**Homo sapiens SH3RF2 E3 ubiquitin-protein ligase SH3RF2**

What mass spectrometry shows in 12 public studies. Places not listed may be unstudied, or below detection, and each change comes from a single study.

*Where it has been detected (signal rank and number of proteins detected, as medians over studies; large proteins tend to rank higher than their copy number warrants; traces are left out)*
left atrium [#2900 of 5300 (1 study)]
right atrium [#2900 of 5200 (2 studies, 2500 to 3200)]
heart left ventricle [#3100 of 5600 (2 studies, 2000 to 4300)]
left ventricle [#3600 of 6100 (2 studies, 2300 to 4800)]
skin organoid epidermis [#4900 of 7100 (1 study)]

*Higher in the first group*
human Ff-I01 iPSCs differentiated into hepatocyte-like cells in 2D culture; day 9 of differentiation vs day 0 iPSCs: 3.8-fold (n=3)
human Ff-I01 iPSCs differentiated into hepatocyte-like cells in 2D culture; day 11 of differentiation vs day 0 iPSCs: 5.4-fold (n=3)
human Ff-I01 iPSCs differentiated into hepatocyte-like cells in 2D culture; day 13 of differentiation vs day 0 iPSCs: 4.4-fold (n=3)
human Ff-I01 iPSCs differentiated into hepatocyte-like cells in 2D culture; day 17 of differentiation vs day 0 iPSCs: 7.9-fold (n=2)
human Ff-I01 iPSCs differentiated into hepatocyte-like cells in 2D culture; day 21 of differentiation vs day 0 iPSCs: 5.8-fold (n=3)
early-stage non-small cell lung cancer tumours; squamous cell carcinoma vs adenocarcinoma: 1.6-fold (n=32)

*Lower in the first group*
early-stage non-small cell lung cancer tumours; large cell neuroendocrine carcinoma vs adenocarcinoma: 1.9-fold (n=10)
human ReNcell neural stem cells differentiated into neurons; day 18 vs day 0 of neuronal induction, 2D culture: 1.4-fold (n=2)

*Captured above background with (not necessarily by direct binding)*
streptavidin pull-downs from sucrose-gradient fractions of human cells expressing MyrPalm-BirA* vs streptavidin pull-downs from sucrose-gradient fractions of human cells expressing BirA*; MyrPalm-BirA* with biotin vs non-targeted BirA*: quantified only in MyrPalm plus biotin (n=2)
anti-HA pull-downs from human cultured cells arrested in mitosis with nocodazole and treated with BI-2536; PLK1-3HA pull-down vs control pull-down: quantified only in PLK1-3HA (n=6)

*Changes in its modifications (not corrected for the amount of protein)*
S521 phosphorylation (Q8TEC5): human HaCaT cells; 10% serum (10 min) vs untreated: 14-fold higher (n=4)
S649 phosphorylation (Q8TEC5): left ventricle myocardium of adult humans; advanced heart failure vs non-failing control: 1.6-fold lower (n=8)